**Proteome of untreated cultured human gingival fibroblasts (1 to 272 of 1632)**

Cells of a commercial human gingival fibroblast line were grown in DMEM/F12 with fetal bovine serum and harvested without any treatment. They served as the controls in a study of cellular responses to 1 µm polystyrene microplastic particles. Whole-cell extracts were made with RIPA buffer, digested with trypsin and analysed by label-free shotgun mass spectrometry.

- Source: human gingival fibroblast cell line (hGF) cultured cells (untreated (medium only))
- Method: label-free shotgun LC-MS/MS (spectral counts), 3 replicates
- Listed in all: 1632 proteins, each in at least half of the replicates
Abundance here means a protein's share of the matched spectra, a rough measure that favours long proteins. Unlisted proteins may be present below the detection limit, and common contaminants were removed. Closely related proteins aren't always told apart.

rank,gene,amount (%)
1,VIM,2.4
2,AHNAK,2.3
3,PLEC,2.1
4,FLNA,1.3
5,MYH9,0.96
6,PKM,0.93
7,TLN1,0.86
8,ACTG1,0.85
9,TUBB,0.62
10,MAP1B,0.59
11,FLNB,0.59
12,DYNC1H1,0.54
13,ANXA2,0.53
14,MYOF,0.51
15,RRBP1,0.5
16,COL12A1,0.5
17,VCL,0.49
18,HSP90AB1,0.49
19,HSP90B1,0.47
20,FLNC,0.47
21,HSPA5,0.46
22,LMNA,0.45
23,MSN,0.43
24,COL1A1,0.42
25,LRP1,0.4
26,GAPDH,0.39
27,ANXA6,0.39
28,EEF2,0.37
29,CLTC,0.37
30,SPTBN1,0.36
31,CKAP4,0.36
32,HSPD1,0.36
33,ENO1,0.35
34,HSPA8,0.34
35,MVP,0.34
36,IQGAP1,0.33
37,ALDOA,0.32
38,ACTN4,0.31
39,LMO7,0.31
40,VCP,0.31
41,P4HB,0.3
42,MAP4,0.3
43,EEF1A1/EEF1A1P5,0.3
44,CALD1,0.29
45,ANXA1,0.29
46,PRKDC,0.28
47,LGALS1,0.27
48,HDLBP,0.27
49,PDIA3,0.26
50,COL1A2,0.25
51,FSCN1,0.25
52,WDR1,0.25
53,SND1,0.24
54,KIF5B,0.24
55,EPRS1,0.23
56,ATP5F1B,0.23
57,TPM4,0.23
58,NES,0.23
59,TKT,0.22
60,PFN1,0.22
61,UBA1,0.22
62,PGK1,0.22
63,SPTAN1,0.21
64,HSPA1A/HSPA1B,0.21
65,PRDX1,0.21
66,FASN,0.21
67,PDCD6IP,0.21
68,DPYSL2,0.2
69,ATP2A2,0.2
70,CALR,0.2
71,SEPTIN9,0.19
72,HNRNPU,0.19
73,ATP5F1A,0.19
74,CAP1,0.19
75,ANXA5,0.19
76,HSP90AA1,0.19
77,MAP1A,0.19
78,HNRNPM,0.19
79,CCT3,0.19
80,YWHAE,0.18
81,RNH1,0.18
82,HK1,0.18
83,COPA,0.18
84,MYO1C,0.18
85,YWHAZ,0.17
86,TNKS1BP1,0.17
87,LDHA,0.17
88,GANAB,0.17
89,GSN,0.17
90,ACLY,0.17
91,CCT8,0.17
92,MDH2,0.17
93,HADHA,0.17
94,EHD2,0.16
95,CAVIN1,0.16
96,ATP1A1,0.16
97,CCT2,0.16
98,ANPEP,0.16
99,HSPA4,0.16
100,RPN1,0.16
101,FKBP10,0.16
102,KTN1,0.16
103,ITGB1,0.16
104,RPS3A,0.16
105,TCP1,0.16
106,GLUD1,0.15
107,EIF4G1,0.15
108,MTHFD1,0.15
109,PLIN3,0.15
110,AHNAK2,0.15
111,PDIA4,0.15
112,AARS1,0.15
113,NCL,0.15
114,LIMA1,0.15
115,EIF3A,0.15
116,ATP2B4,0.15
117,G6PD,0.15
118,ACTN1,0.15
119,EZR,0.15
120,GARS1,0.15
121,YWHAQ,0.14
122,GCN1,0.14
123,PRKCSH,0.14
124,ACADVL,0.14
125,RPL4,0.14
126,IARS1,0.14
127,TPI1,0.14
128,TGM2,0.14
129,EIF4A1,0.14
130,DDX3X,0.14
131,HSPA9,0.14
132,TXN,0.14
133,TAGLN2,0.14
134,COPG1,0.14
135,LASP1,0.14
136,DCTN1,0.14
137,THBS1,0.14
138,PFKP,0.14
139,PPP1R12A,0.14
140,HNRNPK,0.14
141,CCT4,0.13
142,CCT7,0.13
143,EHD1,0.13
144,KHSRP,0.13
145,ESYT1,0.13
146,ATIC,0.13
147,XRCC6,0.13
148,CAST,0.13
149,SFPQ,0.13
150,EEA1,0.13
151,DDX17,0.13
152,NUMA1,0.13
153,PALLD,0.13
154,USP5,0.13
155,UGDH,0.13
156,EIF3C,0.12
157,HYOU1,0.12
158,GDI2,0.12
159,PPIA,0.12
160,CALU,0.12
161,IPO5,0.12
162,DHX9,0.12
163,CFL1,0.12
164,XRCC5,0.12
165,MRC2,0.12
166,CLIC1,0.12
167,SEC31A,0.12
168,ARCN1,0.12
169,CCT6A,0.12
170,TUFM,0.12
171,SERPINH1,0.12
172,LMNB2,0.12
173,CNN2,0.12
174,TXNRD1,0.12
175,GFPT1,0.12
176,CTTN,0.12
177,PDIA6,0.12
178,NIBAN2,0.12
179,MYL12B/MYL12A,0.12
180,STAT1,0.12
181,UBR4,0.12
182,NPM1,0.11
183,IGF2R,0.11
184,ZYX,0.11
185,PDLIM1,0.11
186,LRPPRC,0.11
187,CTNNA1,0.11
188,TALDO1,0.11
189,FN1,0.11
190,LMNB1,0.11
191,ANXA11,0.11
192,CAPN2,0.11
193,AP2A1,0.11
194,RPL3,0.11
195,HNRNPA2B1,0.11
196,CBR1,0.11
197,PPP2R1A,0.11
198,IMPDH2,0.11
199,CLIC4,0.11
200,TXNDC5,0.11
201,RCN3,0.11
202,HSD17B4,0.11
203,UGGT1,0.11
204,ACTR3,0.11
205,HSPH1,0.11
206,RPL5,0.11
207,CTNND1,0.11
208,CCT5,0.11
209,GLG1,0.11
210,P4HA1,0.11
211,H1-4,0.11
212,VARS1,0.11
213,TRIM28,0.11
214,GBE1,0.11
215,HNRNPUL2,0.11
216,FHL2,0.11
217,FAM114A1,0.11
218,TARS1,0.11
219,PARK7,0.1
220,EEF1G,0.1
221,RPS3,0.1
222,PSMC2,0.1
223,DLST,0.1
224,SEPTIN2,0.1
225,RAI14,0.1
226,ASPH,0.1
227,TAGLN,0.1
228,RARS1,0.1
229,COL6A3,0.1
230,CAPN1,0.1
231,LDHB,0.1
232,RANGAP1,0.1
233,CORO1C,0.1
234,RTN4,0.1
235,P4HA2,0.098
236,YWHAB,0.098
237,FUBP1,0.098
238,RUVBL2,0.098
239,PHGDH,0.098
240,INF2,0.098
241,SEC23A,0.098
242,CAND1,0.097
243,DCTN2,0.097
244,PSMC6,0.095
245,PGAM1,0.095
246,TPM1,0.095
247,COPB1,0.095
248,UTRN,0.095
249,TPR,0.093
250,HSPB1,0.093
251,RPS27A,0.093
252,RDX,0.093
253,SYNCRIP,0.093
254,KPNB1,0.093
255,ANXA4,0.093
256,CAPG,0.093
257,RAB1B,0.091
258,PSMC3,0.09
259,SERPINB6,0.09
260,ITGAV,0.09
261,DBNL,0.09
262,RUVBL1,0.09
263,COPB2,0.09
264,SHMT2,0.09
265,PLS3,0.09
266,RPL23A,0.09
267,NPEPPS,0.09
268,PSMC5,0.09
269,EIF2S1,0.088
270,CANX,0.088
271,DDX1,0.088
272,PSMC1,0.088

The most abundant proteins are typical of a mesenchymal cell in culture: vimentin, the cytoskeletal crosslinkers plectin and filamins A, B and C, the focal-adhesion proteins talin-1 and vinculin, and non-muscle myosin-9. Collagen I chains and collagen XII reflect the matrix-secreting nature of fibroblasts. Spectral counting tends to favour very large proteins such as AHNAK and plectin, so their high placement partly reflects their size. The three replicates are technical repeat injections of a single digest, not independent cultures.